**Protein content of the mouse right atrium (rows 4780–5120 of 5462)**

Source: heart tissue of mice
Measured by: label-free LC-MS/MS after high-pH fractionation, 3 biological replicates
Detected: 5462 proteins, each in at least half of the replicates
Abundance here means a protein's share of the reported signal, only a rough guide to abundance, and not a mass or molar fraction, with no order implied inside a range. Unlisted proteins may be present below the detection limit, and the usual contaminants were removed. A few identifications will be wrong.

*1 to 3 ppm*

| Symbol | Protein |
| --- | --- |
| Aaas | Aladin |
| Aasdhppt | L-aminoadipate-semialdehyde dehydrogenase-phosphopantetheinyl transferase |
| Abca8b | ABC-type organic anion transporter ABCA8B |
| Acsl5 | Long-chain-fatty-acid--CoA ligase 5 |
| Adgre5 | CD97 antigen |
| Adgrl2 | latrophilin 2 |
| Aga | N(4)-(beta-N-acetylglucosaminyl)-L-asparaginase |
| Aida | Axin interactor, dorsalization-associated protein |
| Akap10 | A-kinase anchor protein 10, mitochondrial |
| Akr1c14 | aldo-keto reductase family 1, member C14 |
| Akr1c19 | aldo-keto reductase family 1, member C19 |
| Alcam | CD166 antigen |
| Alg2 | Alpha-1,3/1,6-mannosyltransferase ALG2 |
| Alkbh5 | RNA demethylase ALKBH5 |
| Amdhd2 | N-acetylglucosamine-6-phosphate deacetylase |
| Ankhd1 | ankyrin repeat and KH domain containing 1 |
| Ankle2 | Ankyrin repeat and LEM domain-containing protein 2 |
| Araf | Serine/threonine-protein kinase A-Raf |
| Arhgap6 | Rho GTPase-activating protein 6 |
| Arhgef10 | Rho guanine nucleotide exchange factor 10 |
| Arhgef5 | Rho guanine nucleotide exchange factor 5 |
| Arl6 | ADP-ribosylation factor-like protein 6 |
| Armcx3 | Armadillo repeat-containing X-linked protein 3 |
| Arrb2 | Beta-arrestin-2 |
| Ascc3 | Activating signal cointegrator 1 complex subunit 3 |
| Aspa | Aspartoacylase |
| Atf7 | Cyclic AMP-dependent transcription factor ATF-7 |
| Atg4b | autophagy related 4B, cysteine peptidase |
| Atp23 | XRCC6 binding protein 1 |
| Atp6ap1 | V-type proton ATPase subunit S1 |
| Atp9b | ATPase, class II, type 9B |
| Aven | Cell death regulator Aven |
| B3glct | Beta-1,3-glucosyltransferase |
| BC005624 | Splicing factor C9orf78 homolog |
| Bdh2 | Dehydrogenase/reductase SDR family member 6 |
| Becn1 | Beclin-1 |
| Bet1l | BET1-like protein |
| Bloc1s2 | Biogenesis of lysosome-related organelles complex 1 subunit 2 |
| Bri3bp | BRI3-binding protein |
| C2cd2l | Phospholipid transfer protein C2CD2L |
| Camp | Cathelicidin antimicrobial peptide |
| Cc2d1a | Coiled-coil and C2 domain-containing protein 1A |
| Ccdc102a | Coiled-coil domain-containing protein 102A |
| Ccdc167 | Coiled-coil domain-containing protein 167 |
| Ccdc69 | Coiled-coil domain-containing protein 69 |
| Cd99l2 | CD99 antigen-like protein 2 |
| Cdk9 | Cyclin-dependent kinase 9 |
| Cetn2 | Centrin-2 |
| Cfhr1 | complement factor H-related 1 |
| Cfhr2 | complement factor H-related 2 |
| Chlsn | Cholesin |
| Chst4 | carbohydrate (chondroitin 6/keratan) sulfotransferase 4 |
| Chuk | conserved helix-loop-helix ubiquitous kinase |
| Cirbp | Cold-inducible RNA-binding protein |
| Cmip | C-Maf-inducing protein |
| Cnot9 | CCR4-NOT transcription complex subunit 9 |
| Cntn2 | Contactin-2 |
| Copz2 | Coatomer subunit zeta-2 |
| Cox11 | Cytochrome c oxidase assembly protein COX11, mitochondrial |
| Cplx2 | Complexin-2 |
| Cradd | Death domain-containing protein CRADD |
| Crebbp | CREB binding protein |
| Ctdp1 | RNA polymerase II subunit A C-terminal domain phosphatase |
| Ctdsp1 | Carboxy-terminal domain RNA polymerase II polypeptide A small phosphatase 1 |
| Ctss | cathepsin S |
| Cttnbp2nl | CTTNBP2 N-terminal-like protein |
| Cybc1 | Cytochrome b-245 chaperone 1 |
| Cyp27a1 | Sterol 26-hydroxylase, mitochondrial |
| Cyth1 | Cytohesin-1 |
| Dapk2 | Death-associated protein kinase 2 |
| Dbr1 | Lariat debranching enzyme |
| Ddx28 | Probable ATP-dependent RNA helicase DDX28 |
| Degs1 | Sphingolipid delta(4)-desaturase DES1 |
| Dennd10 | DENN domain-containing protein 10 |
| Dennd1a | DENN domain-containing protein 1A |
| Dgat1 | Diacylglycerol O-acyltransferase 1 |
| Dido1 | Death-inducer obliterator 1 |
| Dip2a | DIP2 disco-interacting protein 2 homolog A (Drosophila) |
| Dnaaf10 | Dynein axonemal assembly factor 10 |
| Dnajc1 | DnaJ homolog subfamily C member 1 |
| Dnajc16 | DnaJ homolog subfamily C member 16 |
| Dnajc9 | DnaJ homolog subfamily C member 9 |
| Dok2 | Docking protein 2 |
| Dop1b | Protein DOP1B |
| Dph2 | 2-(3-amino-3-carboxypropyl)histidine synthase subunit 2 |
| Dph7 | Diphthine methyltransferase |
| Dpyd | Dihydropyrimidine dehydrogenase [NADP(+)] |
| Dtnb | Dystrobrevin beta |
| Dus3l | dihydrouridine synthase 3-like (S. cerevisiae) |
| Ebna1bp2 | Probable rRNA-processing protein EBP2 |
| Edc3 | Enhancer of mRNA-decapping protein 3 |
| Engase | Cytosolic endo-beta-N-acetylglucosaminidase |
| Enpp1 | ectonucleotide pyrophosphatase/phosphodiesterase 1 |
| ENSMUSG00000047613 | UPF0688 protein C1orf174 homolog |
| Eny2 | Transcription and mRNA export factor ENY2 |
| Ergic2 | Endoplasmic reticulum-Golgi intermediate compartment protein 2 |
| Exoc6b | Exocyst complex component 6B |
| Exosc8 | Exosome complex component RRP43 |
| Extl1 | Exostosin-like 1 |
| Fads3 | Fatty acid desaturase 3 |
| Fem1aa/Fem1al | Protein fem-1 homolog A-A |
| Fhip1b | FHF complex subunit HOOK-interacting protein 1B |
| Fkbp14 | Peptidyl-prolyl cis-trans isomerase FKBP14 |
| Fmnl3 | Formin-like protein 3 |
| Fnbp1l | formin binding protein 1-like |
| Frmd5 | FERM domain-containing protein 5 |
| Fut8 | Alpha-(1,6)-fucosyltransferase |
| Fzd2/Fzd7 | Frizzled-2 |
| Gabpb1 | GA-binding protein subunit beta-1 |
| Gar1 | H/ACA ribonucleoprotein complex subunit 1 |
| Gcc1 | GRIP and coiled-coil domain-containing protein 1 |
| Gdpgp1 | GDP-D-glucose phosphorylase 1 |
| Ggact | Gamma-glutamylaminecyclotransferase |
| Ggt5 | Glutathione hydrolase 5 proenzyme |
| Gid8 | Glucose-induced degradation protein 8 homolog |
| Gkap1 | G kinase-anchoring protein 1 |
| Gmfg | Glia maturation factor gamma |
| Gnptg | N-acetylglucosamine-1-phosphotransferase, gamma subunit |
| Golga7 | Golgin subfamily A member 7 |
| Golph3l | Golgi phosphoprotein 3-like |
| Gpc6 | glypican 6 |
| Gpr180 | Integral membrane protein GPR180 |
| Gramd4 | GRAM domain-containing protein 4 |
| Grb10 | Growth factor receptor-bound protein 10 |
| Gtf2a2 | Transcription initiation factor IIA subunit 2 |
| Gtf3c3 | general transcription factor IIIC, polypeptide 3 |
| Gtpbp3 | 5-taurinomethyluridine-[tRNA] synthase subunit GTPB3, mitochondrial |
| Gtpbp4 | GTP binding protein 4 |
| Hdac7 | Histone deacetylase 7 |
| Hddc3 | Guanosine-3',5'-bis(diphosphate) 3'-pyrophosphohydrolase MESH1 |
| Heatr3 | HEAT repeat-containing protein 3 |
| Heatr5b | HEAT repeat-containing protein 5B |
| Heg1 | Protein HEG homolog 1 |
| Herc1 | hect (homologous to the E6-AP (UBE3A) carboxyl terminus) domain and RCC1 (CHC1)-like domain (RLD) 1 |
| Hfe | Hereditary hemochromatosis protein homolog |
| Hikeshi | Protein Hikeshi |
| Hip1r | Huntingtin-interacting protein 1-related protein |
| Hm13 | Signal peptide peptidase |
| Hsbp1 | Heat shock factor-binding protein 1 |
| Hykk | Hydroxylysine kinase |
| Igfbp2 | Insulin-like growth factor-binding protein 2 |
| Igfbp3 | Insulin-like growth factor-binding protein 3 |
| Ik | IK cytokine |
| Il16 | Pro-interleukin-16 |
| Irak1 | interleukin-1 receptor-associated kinase 1 |
| Irf2bp1 | Interferon regulatory factor 2-binding protein 1 |
| Isy1 | Pre-mRNA-splicing factor ISY1 homolog |
| Itch | E3 ubiquitin-protein ligase Itchy |
| Itih5 | Inter-alpha-trypsin inhibitor heavy chain H5 |
| Itpkb | inositol 1,4,5-trisphosphate 3-kinase B |
| Josd2 | Josephin-2 |
| Kcnh2 | potassium voltage-gated channel, subfamily H (eag-related), member 2 |
| Kcnk3 | Potassium channel subfamily K member 3 |
| Khdc4 | KH homology domain-containing protein 4 |
| Kidins220 | kinase D-interacting substrate 220 |
| Kifc3 | Kinesin-like protein KIFC3 |
| Larp2 | La ribonucleoprotein domain family, member 1B |
| Llgl2 | LLGL scribble cell polarity complex component 2 |
| Lpcat1 | Lysophosphatidylcholine acyltransferase 1 |
| Lrrc39 | Leucine-rich repeat-containing protein 39 |
| Lsm14b | Protein LSM14 homolog B |
| Lsmem1 | Leucine-rich single-pass membrane protein 1 |
| Lyplal1 | lysophospholipase-like 1 |
| Man2a2 | Alpha-mannosidase 2x |
| Map3k4 | Mitogen-activated protein kinase kinase kinase 4 |
| Map6 | Microtubule-associated protein 6 |
| Mapkap1 | Target of rapamycin complex 2 subunit MAPKAP1 |
| Mapkapk3 | MAP kinase-activated protein kinase 3 |
| Mast4 | Microtubule-associated serine/threonine-protein kinase 4 |
| Mblac2 | Acyl-coenzyme A thioesterase MBLAC2 |
| Mcm2 | DNA replication licensing factor MCM2 |
| Mcm3 | DNA replication licensing factor MCM3 |
| Mcm6 | DNA replication licensing factor MCM6 |
| Mef2d | myocyte enhancer factor 2D |
| Mib1 | E3 ubiquitin-protein ligase MIB1 |
| Micu1 | Calcium uptake protein 1, mitochondrial |
| Micu2 | Calcium uptake protein 2, mitochondrial |
| Miga2 | Mitoguardin 2 |
| Mlana | melan-A |
| Mlf1 | myeloid leukemia factor 1 |
| Mpp2 | MAGUK p55 subfamily member 2 |
| Mrm2 | rRNA methyltransferase 2, mitochondrial |
| Mrps18c | Small ribosomal subunit protein bS18m |
| Mtmr1 | myotubularin related protein 1 |
| Mtmr3 | Phosphatidylinositol-3,5-bisphosphate 3-phosphatase MTMR3 |
| Mvb12b | Multivesicular body subunit 12B |
| Mxra8 | Matrix remodeling-associated protein 8 |
| Myot | Myotilin |
| Ncald | Neurocalcin-delta |
| Ncbp3 | Nuclear cap-binding protein subunit 3 |
| Ncdn | Neurochondrin |
| Ndc1 | Nucleoporin NDC1 |
| Nedd1 | Protein NEDD1 |
| Nelfa | Negative elongation factor A |
| Nelfcd | negative elongation factor complex member C/D, Th1l |
| Neurl2 | neuralized-like 2 (Drosophila) |
| Nfatc1 | nuclear factor of activated T cells, cytoplasmic, calcineurin dependent 1 |
| Nhlrc1 | E3 ubiquitin-protein ligase NHLRC1 |
| Nipbl | Nipped-B-like protein |
| Noa1 | Nitric oxide-associated protein 1 |
| Nop2 | NOP2 nucleolar protein |
| Npr2 | Atrial natriuretic peptide receptor 2 |
| Nrip2 | Nuclear receptor-interacting protein 2 |
| Ntmt1 | N-terminal Xaa-Pro-Lys N-methyltransferase 1 |
| Nup43 | Nucleoporin Nup43 |
| Olfml3 | olfactomedin-like 3 |
| Otulin | Ubiquitin thioesterase otulin |
| P3h3 | Prolyl 3-hydroxylase 3 |
| Parp14 | Protein mono-ADP-ribosyltransferase PARP14 |
| Patl1 | Protein PAT1 homolog 1 |
| Pcbp4 | poly(rC) binding protein 4 |
| Pelp1 | Proline-, glutamic acid- and leucine-rich protein 1 |
| Pet117 | Protein PET117 homolog, mitochondrial |
| Pex1 | Peroxisomal ATPase PEX1 |
| Pex10 | Peroxisome biogenesis factor 10 |
| Pgpep1 | Pyroglutamyl-peptidase 1 |
| Phaf1 | Phagosome assembly factor 1 |
| Phf24 | PHD finger protein 24 |
| Pi16 | Peptidase inhibitor 16 |
| Pi4kb | Phosphatidylinositol 4-kinase beta |
| Pigs | GPI-anchor transamidase component PIGS |
| Pih1d1 | PIH1 domain-containing protein 1 |
| Pik3cb | Phosphatidylinositol 4,5-bisphosphate 3-kinase catalytic subunit beta isoform |
| Pin4 | Peptidyl-prolyl cis-trans isomerase NIMA-interacting 4 |
| Pla2g7 | Platelet-activating factor acetylhydrolase |
| Pld1 | phospholipase D1 |
| Plxna1 | Plexin-A1 |
| Pnp2 | purine-nucleoside phosphorylase 2 |
| Pold1 | DNA polymerase delta catalytic subunit |
| Polr2c | DNA-directed RNA polymerase II subunit RPB3 |
| Polr2l | DNA-directed RNA polymerases I, II, and III subunit RPABC5 |
| Polr3c | DNA-directed RNA polymerase III subunit RPC3 |
| Ppie | Peptidyl-prolyl cis-trans isomerase E |
| Ppp1r13b | Apoptosis-stimulating of p53 protein 1 |
| Ppwd1 | Peptidylprolyl isomerase domain and WD repeat-containing protein 1 |
| Psmg2 | Proteasome assembly chaperone 2 |
| Ptcd1 | Pentatricopeptide repeat-containing protein 1, mitochondrial |
| Pten | Phosphatidylinositol 3,4,5-trisphosphate 3-phosphatase and dual-specificity protein phosphatase PTEN |
| Ptprc | Receptor-type tyrosine-protein phosphatase C |
| Pus1 | pseudouridine synthase 1 |
| Rab33b/Rab33a | Ras-related protein Rab-33B |
| Ranbp9 | RAN binding protein 9 |
| Rangrf | Ran guanine nucleotide release factor |
| Rapgef1 | Rap guanine nucleotide exchange factor (GEF) 1 |
| Rasal2 | RAS protein activator like 2 |
| Rassf2 | Ras association domain-containing protein 2 |
| Rbm28 | RNA-binding protein 28 |
| Rbms1 | RNA-binding motif, single-stranded-interacting protein 1 |
| Rcbtb2 | RCC1 and BTB domain-containing protein 2 |
| Retreg1 | Reticulophagy regulator 1 |
| Retreg3 | Reticulophagy regulator 3 |
| Retsat | All-trans-retinol 13,14-reductase |
| Rfesd | Rieske domain-containing protein |
| Rnaseh2c | Ribonuclease H2 subunit C |
| Rnf20 | E3 ubiquitin-protein ligase BRE1A |
| Rnf40 | ring finger protein 40 |
| Rpp30 | Ribonuclease P protein subunit p30 |
| Rprd2 | Regulation of nuclear pre-mRNA domain-containing protein 2 |
| Rwdd4 | RWD domain-containing protein 4 |
| Samd9l | sterile alpha motif domain containing 9-like |
| Sap18 | Sin3-associated polypeptide 18 |
| Saraf | transmembrane protein 66 |
| Sash1 | SAM and SH3 domain containing 1 |
| Schip1 | Schwannomin-interacting protein 1 |
| Scin | Scinderin |
| Selenos | Selenoprotein S |
| Serpinb8 | Serpin B8 |
| Sf3b6 | Splicing factor 3B subunit 6 |
| Sh3pxd2b | SH3 and PX domain-containing protein 2B |
| Slc29a1 | Equilibrative nucleoside transporter 1 |
| Slc30a1 | Proton-coupled zinc antiporter SLC30A1 |
| Slc41a3 | solute carrier family 41, member 3 |
| Smarcal1 | SWI/SNF-related matrix-associated actin-dependent regulator of chromatin subfamily A-like protein 1 |
| Smg1 | Serine/threonine-protein kinase SMG1 |
| Smg8 | Nonsense-mediated mRNA decay factor SMG8 |
| Smndc1 | Survival of motor neuron-related-splicing factor 30 |
| Smpdl3b | Acid sphingomyelinase-like phosphodiesterase 3b |
| Smug1 | Single-strand selective monofunctional uracil DNA glycosylase |
| Snupn | Snurportin-1 |
| Snx8 | Sorting nexin-8 |
| Sp1 | trans-acting transcription factor 1 |
| Sp100 | nuclear antigen Sp100 |
| Sppl2a | Signal peptide peptidase-like 2A |
| Srpk3 | SRSF protein kinase 3 |
| Stard5 | StAR-related lipid transfer protein 5 |
| Stn1 | CST complex subunit STN1 |
| Sumf2 | Inactive C-alpha-formylglycine-generating enzyme 2 |
| Syne3 | Nesprin-3 |
| Sytl2 | Synaptotagmin-like protein 2 |
| Tab1 | TGF-beta-activated kinase 1 and MAP3K7-binding protein 1 |
| Taf10 | Transcription initiation factor TFIID subunit 10 |
| Taok2 | Serine/threonine-protein kinase TAO2 |
| Tarbp2 | RISC-loading complex subunit TARBP2 |
| Taz | tafazzin |
| Tbck | TBC domain-containing protein kinase-like protein |
| Tek | endothelial-specific receptor tyrosine kinase |
| Tgs1 | Trimethylguanosine synthase |
| Thoc7 | THO complex subunit 7 homolog |
| Timm17a | Mitochondrial import inner membrane translocase subunit Tim17-A |
| Timm17b | Mitochondrial import inner membrane translocase subunit Tim17-B |
| Tinagl1 | Tubulointerstitial nephritis antigen-like |
| Tmem120a | Transmembrane protein 120A |
| Tmem87b | Transmembrane protein 87B |
| Tmod2 | Tropomodulin-2 |
| Tmub1 | Transmembrane and ubiquitin-like domain-containing protein 1 |
| Tomm7 | Mitochondrial import receptor subunit TOM7 homolog |
| Triqk | Triple QxxK/R motif-containing protein |
| Trp53i11 | Tumor protein p53-inducible protein 11 |
| Trp53rka | RIKEN cDNA 2810408M09 gene |
| Trub2 | Pseudouridylate synthase TRUB2, mitochondrial |
| Tsc1 | Hamartin |
| Tspan14 | Tetraspanin-14 |
| Ttc33 | Tetratricopeptide repeat protein 33 |
| Ttl | Tubulin--tyrosine ligase |
| Tubgcp3 | Gamma-tubulin complex component 3 |
| Txlng | Gamma-taxilin |
| Uevld | Ubiquitin-conjugating enzyme E2 variant 3 |
| Ulk3 | Serine/threonine-protein kinase ULK3 |
| Upk1b | Uroplakin-1b |
| Upp1 | Uridine phosphorylase 1 |
| Urm1 | Ubiquitin-related modifier 1 |
| Vezf1 | vascular endothelial zinc finger 1 |
| Vezt | Vezatin |
| Vps39 | Vam6/Vps39-like protein |
| Vps50 | Syndetin |
| Vti1a | Vesicle transport through interaction with t-SNAREs homolog 1A |
| Washc5 | WASH complex subunit 5 |
| Wdr18 | WD repeat-containing protein 18 |
| Wdr5 | WD repeat-containing protein 5 |
| Wdr91 | WD repeat-containing protein 91 |
| Xab2 | Pre-mRNA-splicing factor SYF1 |
| Yod1 | Ubiquitin thioesterase OTU1 |
| Yrdc | Threonylcarbamoyl-AMP synthase |
| Zc3h18 | zinc finger CCCH-type containing 18 |
| Zdhhc5 | Palmitoyltransferase ZDHHC5 |
| Zfand2b | AN1-type zinc finger protein 2B |
| Zfyve19 | Abscission/NoCut checkpoint regulator |
| Zfyve21 | Zinc finger FYVE domain-containing protein 21 |
| Znf598 | E3 ubiquitin-protein ligase ZNF598 |
| Znf830 | Zinc finger protein 830 |
| Zswim8 | Zinc finger SWIM domain-containing protein 8 |